Mbl1 (Mannose-binding protein A) in Mus musculus [P39039]

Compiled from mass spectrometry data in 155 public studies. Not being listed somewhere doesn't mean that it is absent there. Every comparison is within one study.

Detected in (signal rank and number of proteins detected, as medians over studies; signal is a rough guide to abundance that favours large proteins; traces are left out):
* ascites; #210 of 1500 (2 studies, 150 to 260)
* blood plasma; #120 of 440 (19 studies, middle half 95 to 120)
* blood plasma (Mus musculus with Candida albicans); #120 of 450 (1 study)
* blood serum; #120 of 350 (7 studies, 100 to 220)
* synovial fluid; #290 of 2000 (1 study)
* efferent mesenteric lymph; #150 of 350 (1 study)
* kidney glomerulus; #870 of 8800 (1 study)
* afferent mesenteric lymph; #180 of 330 (1 study)
* thoracic aorta; #930 of 7900 (1 study)
* cerebrospinal fluid; #500 of 2000 (2 studies, 250 to 760)
* cecal submucosal edema; #560 of 2100 (1 study)
* urine; #510 of 1300 (2 studies, 240 to 790)
* glomerulus; #1600 of 7400 (2 studies, 1500 to 1700)
* bronchoalveolar lavage fluid; #810 of 1900 (2 studies, 280 to 1300)
* subcutaneous white adipose tissue; #1600 of 6100 (3 studies, 1500 to 2700)
* hepatocytes; #1600 of 5300 (4 studies, 1500 to 3500)
* aorta; #1500 of 4000 (4 studies, 500 to 2800)
* gonadal adipose tissue; #2000 of 6400 (1 study)
* aortic arch; #1000 of 1700 (1 study)
* liver; #1800 of 5200 (68 studies, middle half 1400 to 2300)
* right atrium; #2100 of 5500 (2 studies, 2000 to 2300)
* left atrium; #2200 of 5300 (2 studies)
* heart; #2100 of 4800 (9 studies, middle half 1700 to 3400)
* lung; #2700 of 7400 (6 studies, 1800 to 5000)
* subcutaneous adipose tissue; #2500 of 6200 (2 studies, 1700 to 3200)
* adipose tissue; #2600 of 6500 (1 study)
* visceral adipose tissue; #2600 of 6300 (2 studies, 1700 to 3500)
* primary hepatocytes; #2400 of 4900 (2 studies, 2100 to 2700)
* bloodstream-form parasites (Trypanosoma brucei brucei with Mus musculus); #2500 of 5300 (1 study)
* sciatic nerve; #3000 of 6700 (4 studies, 2800 to 3700)
* tendon; #2300 of 3600 (1 study)
* brown adipose tissue; #2900 of 5600 (4 studies, 2600 to 3100)
* heart left ventricle; #2500 of 4200 (1 study)
* epididymal white adipose tissue; #2900 of 5500 (4 studies, 2500 to 3900)
* right ventricle; #2800 of 5100 (1 study)
* muscle-tendon junction; #2400 of 3400 (1 study)
* paw skin; #3500 of 6900 (2 studies, 2400 to 4500)
* left ventricle; #2900 of 4900 (3 studies, 2700 to 3800)
* bone marrow; #3700 of 7600 (2 studies, 2800 to 4500)
* spleen; #3900 of 8300 (3 studies, 3900 to 4400)
* kidney; #3600 of 6300 (8 studies, middle half 3200 to 4600)
* stomach; #4000 of 7700 (1 study)
* neuroblastoma tumor; #4200 of 8200 (2 studies, 3500 to 4900)
* ovary; #3700 of 5900 (1 study)
* pancreas; #4500 of 7900 (1 study)
* brain; #5600 of 8300 (2 studies, 4100 to 7000)
* colon; #5700 of 8700 (2 studies, 5000 to 6500)

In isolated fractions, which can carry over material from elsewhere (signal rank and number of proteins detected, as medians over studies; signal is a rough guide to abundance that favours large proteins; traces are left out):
* blood serum, depleted of abundant proteins; #90 of 780 (3 studies, 84 to 200)
* primary hepatocytes, culture medium; #820 of 2900 (1 study)

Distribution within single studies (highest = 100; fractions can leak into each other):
* liver 100, kidney 28, brain 14
* liver 100, kidney 35, brain 18
* heart 100, subcutaneous white adipose tissue 95, bone marrow 81, liver 81, down to lung 59
* paw skin 100, sciatic nerve 53

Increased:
* Candida albicans infection vs naive, in TCRα-deficient mice — blood plasma of TCRα-deficient mice — 1.6x (n=6)
* yeast infection (72 h) vs naive, in TCRα-knockout mice — blood plasma of 8-week-old TCRα-knockout mice — 1.6x (n=6)
* aged (24 months) vs young (2 months) — decellularized extracellular matrix of heart tissue from mice — 1.7x (n=3)
* cerulein-induced acute pancreatitis vs sham — pancreas of mice — 2.4x (n=6)
* imiquimod with vehicle gel vs vehicle gel only — back skin of adult mice — 1.6x (n=6)
* 4 weeks vs 1 week of age — spleen of C57BL/6J mice — quantified only in 4 weeks (n=10)
* smooth muscle-specific LRP1 knockout vs wild type — superior mesenteric artery of 14-week-old mice — quantified only in LRP1 knockout (n=4)
* proximal tubule megalin deletion vs Cre-negative control, before cardiac arrest and CPR — 24 h urine collections from adult LRP2(fl/fl);apoE-Cre mice — 9.3x (n=2)

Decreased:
* 5 days after Trypanosoma brucei brucei infection vs before infection, in haptoglobin-knockout mice — blood plasma of haptoglobin-knockout mice — 2x (n=4)
* 12 days after Trypanosoma brucei brucei infection vs before infection, in haptoglobin-knockout mice — blood plasma of haptoglobin-knockout mice — 1.8x (n=3)
* malaria-associated ARDS at 7 days post-infection vs uninfected control — serum of adult male DBA/2 mice — 2.2x (n=4)
* malaria-associated ARDS at 9 days post-infection vs uninfected control — serum of adult male DBA/2 mice — 3.4x (n=4)
* malaria-associated ARDS at 7 days post-infection vs uninfected control — TCA/acetone-precipitated serum of adult male DBA/2 mice — 2.3x (n=4)
* malaria-associated ARDS at 9 days post-infection vs uninfected control — TCA/acetone-precipitated serum of adult male DBA/2 mice — 3.2x (n=4)
* Lrrc58 siRNA B vs scramble siRNA — primary hepatocytes isolated from mouse liver, cultured — 1.5x (n=5)
* CGI-58 ASO vs control ASO, both on CDAHFD — liver of mice fed a choline-deficient, L-amino acid-defined, high-fat diet — 1.8x (n=6)
* CCl4 vs olive oil control — liver of male C57BL/6 mice — 1.4x (n=3)
* IMT vs vehicle, both on a chow diet — ultrapure mitochondria isolated from liver of adult male C57BL/6N mice on a chow diet — 1.6x (n=3)
* hepatocyte-specific Atg7 knockout vs control — cytoplasmic fraction of livers from 3-month-old C57BL/6 mice — 1.6x
* anti-IL-17RA antibody vs vehicle gel, both with imiquimod — back skin of adult mice — 1.6x (n=6)

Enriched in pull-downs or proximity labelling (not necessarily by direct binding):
* ER-targeted TurboID vs control AAV — streptavidin pull-downs of blood plasma from mice with hepatocyte-targeted AAV-TBG TurboID — 32x (n=3)
* membrane-tethered TurboID vs control AAV — streptavidin pull-downs of blood plasma from mice with hepatocyte-targeted AAV-TBG TurboID — 36x (n=3)

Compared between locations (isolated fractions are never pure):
* kidney vs brain — Mus musculus — 2x higher (n=2)
* kidney vs brain — Mus musculus — 1.9x higher (n=2)
* kidney vs liver, ZT4 — Mus musculus nuclear extract — 1.8x lower (n=3)
* kidney vs liver, ZT7 — Mus musculus nuclear extract — 2.9x lower (n=3)
* kidney vs liver, ZT10 — Mus musculus nuclear extract — 2.4x lower (n=3)
* left atrium vs left ventricle — heart tissue of mice — 2.1x higher (n=3)
* lobule layer 8 vs lobule layer 1 — hepatocytes sorted by CD73 and E-cadherin from mouse liver — 1.8x lower (n=5)
* liver vs brain — Mus musculus — 7.4x higher (n=2)
* liver vs brain — Mus musculus — 5.4x higher (n=2)
* lung vs liver, ZT7 — Mus musculus nuclear extract — 2.2x lower (n=3)
* lung vs liver, ZT10 — Mus musculus nuclear extract — 4.4x lower (n=3)
* right atrium vs right ventricle — heart tissue of mice — 2.5x higher (n=3)